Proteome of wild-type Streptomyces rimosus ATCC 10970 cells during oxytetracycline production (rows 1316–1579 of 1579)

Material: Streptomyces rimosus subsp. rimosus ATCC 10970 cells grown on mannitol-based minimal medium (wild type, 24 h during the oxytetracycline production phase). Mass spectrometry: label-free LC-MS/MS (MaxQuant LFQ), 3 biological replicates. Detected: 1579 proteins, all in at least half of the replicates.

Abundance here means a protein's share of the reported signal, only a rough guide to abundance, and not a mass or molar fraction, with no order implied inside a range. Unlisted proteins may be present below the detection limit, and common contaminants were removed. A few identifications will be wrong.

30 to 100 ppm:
3-oxoacyl-[acyl-carrier-protein] reductase FabG1 (SRIMR7_01400); Putative acyl-CoA dehydrogenase AidB (SRIMR7_08275); L-glutamine:2-deoxy-scyllo-inosose aminotransferase (SRIMR7_10485); ATP-dependent Clp protease ATP-binding subunit ClpC1 (SRIMR7_15235); Phosphoribosylglycinamide formyltransferase (SRIMR7_15430); haloacid dehalogenase-like hydrolase (SRIMR7_21455); Phthiodiolone/phenolphthiodiolone dimycocerosates ketoreductase (SRIMR7_23060); Efem/EfeO family lipoprotein precursor (SRIMR7_29560).

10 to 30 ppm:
SLATT domain-containing protein (SRIMR7_00010); Pentalenene oxygenase (SRIMR7_00170); Tetracycline repressor protein class H (SRIMR7_00310); Transcriptional regulator, TetR family (SRIMR7_00600); All-trans-phytoene synthase (SRIMR7_00945); Extracellular small neutral protease precursor (SRIMR7_00970); Uncharacterized protein (SRIMR7_01220); Enolase (SRIMR7_01250); Carboxymethylenebutenolidase (SRIMR7_01590); Nuclear transport factor 2 family protein (SRIMR7_02150); Anaerobic glycerol-3-phosphate dehydrogenase subunit C (SRIMR7_02270); 2-methylcitrate dehydratase (SRIMR7_02350); Cytochrome P450-SU2 (SRIMR7_02525); ADP-ribose pyrophosphatase (SRIMR7_02960); Fusaric acid resistance protein family protein (SRIMR7_04375); Fatty acid metabolism regulator protein (SRIMR7_04940); Iron(II)-dependent oxidoreductase EgtB (SRIMR7_05035); DUF6980 domain-containing protein (SRIMR7_05145); NAD-dependent epimerase/dehydratase domain-containing protein (SRIMR7_05310); Mycothiol-dependent maleylpyruvate isomerase metal-binding domain-containing protein (SRIMR7_05330).
putative formamidopyrimidine-DNA glycosylase-like protein (SRIMR7_05340); Glutamine synthetase (SRIMR7_05520); Phospholipase YtpA (SRIMR7_05620); Helix-turn-helix protein (SRIMR7_05745); S1 motif domain-containing protein (SRIMR7_05930); Uncharacterized protein (SRIMR7_05935); Ycf48-like protein (SRIMR7_06255); Tetratricopeptide repeat protein 38 (SRIMR7_06515); Putative FAD-dependent oxidoreductase LodB (SRIMR7_06600); formate dehydrogenase accessory protein (SRIMR7_06750); YCII-related domain protein (SRIMR7_06885); RNA pyrophosphohydrolase (SRIMR7_07285); Gamma-glutamyltranspeptidase precursor (SRIMR7_07355); NADP-dependent alcohol dehydrogenase C 2 (SRIMR7_07405); 5-aminovalerate aminotransferase DavT (SRIMR7_07415); Acylamidase (SRIMR7_07470); 3-oxoadipate enol-lactonase 2 (SRIMR7_07570); Galactose/methyl galactoside import ATP-binding protein MglA (SRIMR7_07685); HTH-type transcriptional repressor YvoA (SRIMR7_07705); DUF732 domain-containing protein (SRIMR7_07760).
Malate synthase (SRIMR7_07795); C4-dicarboxylate ABC transporter (SRIMR7_07805); Sulfate adenylyltransferase subunit 2 (SRIMR7_08320); Trypsin-co-occurring domain-containing protein (SRIMR7_08355); D-glycero-beta-D-manno-heptose-1,7-bisphosphate 7-phosphatase (SRIMR7_08425); Malto-oligosyltrehalose trehalohydrolase (SRIMR7_08565); Protoporphyrinogen oxidase (SRIMR7_08705); 1,2-epoxyphenylacetyl-CoA isomerase (SRIMR7_09015); Arginine deiminase (SRIMR7_09030); putative RNA methyltransferase (SRIMR7_09785); Ferrochelatase (SRIMR7_09935); Transcriptional regulatory protein LiaR (SRIMR7_10060); DUF7455 domain-containing protein (SRIMR7_10080); ATP-dependent DNA helicase RecQ (SRIMR7_10120); tRNA dimethylallyltransferase (SRIMR7_10255); putative glutamine ABC transporter permease protein GlnM (SRIMR7_10320); Glutamate/aspartate transport system permease protein GltK (SRIMR7_10325); ATP-dependent DNA helicase RecG (SRIMR7_11290); Cobalamin-independent synthase, Catalytic domain (SRIMR7_11765); Glutathione import ATP-binding protein GsiA (SRIMR7_11870).
Putative L,D-transpeptidase LppS precursor (SRIMR7_12020); Maltodextrin phosphorylase (SRIMR7_12115); 1,4-alpha-glucan branching enzyme GlgB (SRIMR7_12140); General stress protein 69 (SRIMR7_12145); Hemoglobin and hemoglobin-haptoglobin-binding protein A precursor (SRIMR7_12495); Release factor glutamine methyltransferase (SRIMR7_12620); Alkaline phosphatase synthesis transcriptional regulatory protein PhoP (SRIMR7_12910); Transcriptional regulator YqjI (SRIMR7_12970); HTH-type transcriptional repressor DasR (SRIMR7_13325); Dihydrolipoyllysine-residue acetyltransferase component of acetoin cleaving system (SRIMR7_13670); short chain dehydrogenase (SRIMR7_13705); 4-hydroxy-3-methylbut-2-enyl diphosphate reductase (SRIMR7_14140); exodeoxyribonuclease VII small subunit (SRIMR7_14155); Penicillin-binding protein 1A (SRIMR7_14215); Regulatory protein AfsR (SRIMR7_14535); Daunorubicin/doxorubicin resistance ABC transporter permease protein DrrB (SRIMR7_14560); Acyl-CoA carboxylase subunit epsilon (SRIMR7_14685); Penicillin-binding protein A (SRIMR7_14695); Low molecular weight protein antigen 6 PH domain-containing protein (SRIMR7_14790); Transcriptional regulatory protein AfsQ1 (SRIMR7_14840).
Sensor histidine kinase MtrB (SRIMR7_14845); Putative succinate-semialdehyde dehydrogenase (SRIMR7_15705); Leucine-binding protein domain-containing protein (SRIMR7_15760); 1,4-dihydroxy-6-naphtoate synthase (SRIMR7_16050); Catabolite control protein A (SRIMR7_16565); Transcriptional regulatory protein YycF (SRIMR7_16570); DUF3109 family protein (SRIMR7_17015); Transcriptional regulator BlaI (SRIMR7_17130); Na(+)/H(+) antiporter NhaA (SRIMR7_17770); hydroxyacylglutathione hydrolase (SRIMR7_17815); Aspartate-semialdehyde dehydrogenase (SRIMR7_18105); Stage II sporulation protein E (SpoIIE) (SRIMR7_19095); YncI copper-binding domain-containing protein (SRIMR7_19120); Sugar phosphatase YidA (SRIMR7_19155); CCA-adding enzyme (SRIMR7_19630); Secreted protein (SRIMR7_19635); Sporulation initiation inhibitor protein Soj (SRIMR7_19685); Rhomboid protease GluP (SRIMR7_19800); Anthranilate synthase component 2 (SRIMR7_19825); Sortase family protein (SRIMR7_19835).
Lipid II flippase FtsW (SRIMR7_19850); FMN-dependent NADH-azoreductase (SRIMR7_19895); DUF5753 domain-containing protein (SRIMR7_20095); Phosphoserine phosphatase RsbU (SRIMR7_20265); Precorrin-2 C(20)-methyltransferase (SRIMR7_20395); Putative heat shock protein HspR (SRIMR7_20720); Transcriptional regulatory protein LiaR (SRIMR7_20825); RloB domain-containing protein (SRIMR7_20870); putative type I restriction enzymeP M protein (SRIMR7_20875); type I site-specific deoxyribonuclease (SRIMR7_20905); cyclic 3,5-adenosine monophosphate phosphodiesterase (SRIMR7_21160); NADH dehydrogenase-like protein (SRIMR7_21370); Uroporphyrinogen-III C-methyltransferase (SRIMR7_21480); Activator of Hsp90 ATPase homologue 1/2-like C-terminal domain-containing protein (SRIMR7_21735); NADH-quinone oxidoreductase subunit M (SRIMR7_21980); Ferredoxin--NADP reductase (SRIMR7_22015); Octaprenyl-diphosphate synthase (SRIMR7_22020); Aminodeoxyfutalosine deaminase (SRIMR7_22205); Transcriptional regulatory protein TcrA (SRIMR7_22595); DUF2264 domain-containing protein (SRIMR7_22635).
Lipoprotein (SRIMR7_22945); ATP-dependent DNA helicase RecQ (SRIMR7_23205); Glucitol operon repressor (SRIMR7_23885); Glucose 1-dehydrogenase 1 (SRIMR7_24315); Uncharacterized protein (SRIMR7_24330); Ribosomal RNA small subunit methyltransferase A (SRIMR7_24360); Galactokinase (SRIMR7_24405); Cyclopropane-fatty-acyl-phospholipid synthase (SRIMR7_24630); 8-oxoguanine deaminase (SRIMR7_24830); Di-/tripeptide transporter (SRIMR7_24895); Putative transcriptional regulator YvhJ (SRIMR7_24975); putative acyl-CoA thioester hydrolase (SRIMR7_24980); DUF7847 domain-containing protein (SRIMR7_25175); Methylthioribose-1-phosphate isomerase (SRIMR7_25180); Cell division ATP-binding protein FtsE (SRIMR7_25365); Lon protease (SRIMR7_25580); O-phosphoserine sulfhydrylase (SRIMR7_25720); Penicillin-binding protein 1A (SRIMR7_25815); putative oxidoreductase YdgJ (SRIMR7_25910); GABA permease (SRIMR7_26980).
Arsenate reductase (SRIMR7_27030); Nitronate monooxygenase (SRIMR7_27410); Ribonuclease Z (SRIMR7_27435); Magnesium and cobalt efflux protein CorC (SRIMR7_27480); 3-oxoacyl-[acyl-carrier-protein] reductase FabG (SRIMR7_27765); Phosphoserine phosphatase 1 (SRIMR7_27990); Carbon-nitrogen hydrolase (SRIMR7_28125); DUF3145 domain-containing protein (SRIMR7_28160); Purine catabolism regulatory protein (SRIMR7_28190); Mycothiol-dependent maleylpyruvate isomerase metal-binding domain-containing protein (SRIMR7_28865); DNA primase/polymerase bifunctional N-terminal domain-containing protein (SRIMR7_29540); DUF8094 domain-containing protein (SRIMR7_29545); GNAT family N-acetyltransferase (SRIMR7_29925); Quinolinate synthase A (SRIMR7_30220); Large membrane protein (SRIMR7_30230); Calcineurin-like phosphoesterase (SRIMR7_30355); Ribosomal RNA small subunit methyltransferase H (SRIMR7_30580); Phospholipase D precursor (SRIMR7_30700); Histidinol-phosphate aminotransferase (SRIMR7_30780); 3-oxoacyl-[acyl-carrier-protein] reductase FabG (SRIMR7_30975).
Tetratricopeptide repeat protein (SRIMR7_31225); Methylated-DNA--protein-cysteine methyltransferase (SRIMR7_31280); putative metabolite transport protein CsbC (SRIMR7_31355); Acetate operon repressor (SRIMR7_31720); Isopenicillin N epimerase (SRIMR7_31745); Magnesium-chelatase 38 kDa subunit (SRIMR7_31825); SURF1 family protein (SRIMR7_31935); Putative modulator of DNA gyrase (SRIMR7_32015); Uncharacterized protein (SRIMR7_32120); SpoOJ or ParA or ParB or repB family protein (SRIMR7_32205); Ribosomal large subunit pseudouridine synthase B (SRIMR7_32360); 3-succinoylsemialdehyde-pyridine dehydrogenase (SRIMR7_32830); putative Nudix hydrolase YfcD (SRIMR7_32965); NAD dependent epimerase/dehydratase family protein (SRIMR7_33150); putative D,D-dipeptide-binding periplasmic protein DdpA precursor (SRIMR7_33370); Ferredoxin (SRIMR7_33400); Glycine betaine transport ATP-binding protein OpuAA (SRIMR7_33515); NAD/NADP-dependent betaine aldehyde dehydrogenase (SRIMR7_33560); ATPase (SRIMR7_33600); HTH-type transcriptional regulator RutR (SRIMR7_33810).
Hca operon transcriptional activator (SRIMR7_33820); DSBA-like thioredoxin domain protein (SRIMR7_34085); Phosphatidylinositol mannoside acyltransferase (SRIMR7_34180); Barstar (barnase inhibitor) (SRIMR7_34495); Peptidase C39-like domain-containing protein (SRIMR7_34660); (S)-2-haloacid dehalogenase 4A (SRIMR7_34670); Succinate-semialdehyde dehydrogenase (SRIMR7_35065); Zinc-type alcohol dehydrogenase-like protein (SRIMR7_35240); L-arabinolactonase (SRIMR7_35250); Roadblock/LC7 domain protein (SRIMR7_35740); DUF881 domain-containing protein (SRIMR7_35855); Transcriptional regulator YqjI (SRIMR7_35935); D-alanine--D-alanine ligase B (SRIMR7_36045); Pyrethroid hydrolase (SRIMR7_36395); 2,3,4,5-tetrahydropyridine-2,6-dicarboxylate N-acetyltransferase (SRIMR7_36650); CoA-binding domain-containing protein (SRIMR7_36790); D-alanyl-D-alanine-carboxypeptidase/endopeptidase AmpH precursor (SRIMR7_36800); Formate dehydrogenase-O major subunit precursor (SRIMR7_36835); Linear gramicidin synthase subunit D (SRIMR7_36925); Alkaline phosphatase D precursor (SRIMR7_37255).
Proline/betaine transporter (SRIMR7_37300); Glycerol-3-phosphate regulon repressor (SRIMR7_38230); Erythromycin esterase (SRIMR7_38240); Uncharacterized protein (SRIMR7_38450); Putative heat shock protein HspR (SRIMR7_40745); Chromosome-partitioning protein Spo0J (SRIMR7_41870); Trypsin (SRIMR7_42555).

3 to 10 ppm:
Secreted protein (SRIMR7_00105); Apolipoprotein N-acyltransferase (SRIMR7_01160); Phenyloxazoline synthase MbtB (SRIMR7_01815); Acyl-CoA dehydrogenase (SRIMR7_04955); 2,3-dehydroadipyl-CoA hydratase (SRIMR7_05895); Cytochrome P450 165B3 (SRIMR7_06590); Plasmid stabilization protein (SRIMR7_08170); Secreted protein (SRIMR7_09430); Protease 3 precursor (SRIMR7_10540); LOG family protein ORF6 in fasciation locus (SRIMR7_11775); CopG family transcriptional regulator (SRIMR7_11940); Putrescine importer PuuP (SRIMR7_14145); Transcriptional regulator PadR-like family protein (SRIMR7_14240); Thermophilic serine proteinase precursor (SRIMR7_15125); Inner membrane protein YhjD (SRIMR7_15150); Glycine betaine/carnitine transport binding protein GbuC precursor (SRIMR7_15300); Helicase IV (SRIMR7_16120); Glutamate decarboxylase (SRIMR7_17390); Serine protease (SRIMR7_17785); N-acetyltransferase domain-containing protein (SRIMR7_17920); Serine/threonine-protein kinase PrkC (SRIMR7_19645); DUF3566 domain-containing protein (SRIMR7_19755); Acetoin utilization protein AcuC (SRIMR7_21410); putative carboxylesterase nap (SRIMR7_21820); Lipoprotein (SRIMR7_22240); Integral membrane protein (SRIMR7_24060); Short repeats of unknown function (SRIMR7_24215); NADH dehydrogenase-like protein (SRIMR7_24625).
Diaminopimelate decarboxylase (SRIMR7_24790); DUF6879 domain-containing protein (SRIMR7_24965); PTS system glucose-specific EIICB component (SRIMR7_25730); Acylamidase (SRIMR7_26070); putative 6-phospho-beta-glucosidase (SRIMR7_26755); Secreted protein (SRIMR7_27295); Octanoyltransferase (SRIMR7_30030); GDP-mannose-dependent alpha-(1-6)-phosphatidylinositol monomannoside mannosyltransferase (SRIMR7_30345); DUF3040 domain-containing protein (SRIMR7_30550); Glutamine synthetase (SRIMR7_33555); Argininosuccinate synthase (SRIMR7_33920); Replication-associated recombination protein A (SRIMR7_34280); Guanyl-specific ribonuclease Sa (SRIMR7_34490); Low specificity L-threonine aldolase (SRIMR7_34715); Chromosome segregation ATPase (SRIMR7_35665); Polysulfide reductase, NrfD (SRIMR7_36845); putative nitrate/nitrite transporter NarK2 (SRIMR7_37000); Antitoxin (SRIMR7_37470); Putative DNA ligase-like protein (SRIMR7_37845); Ribbon-helix-helix protein, copG family (SRIMR7_42260).

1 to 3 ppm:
Quinone oxidoreductase 1 (SRIMR7_00900).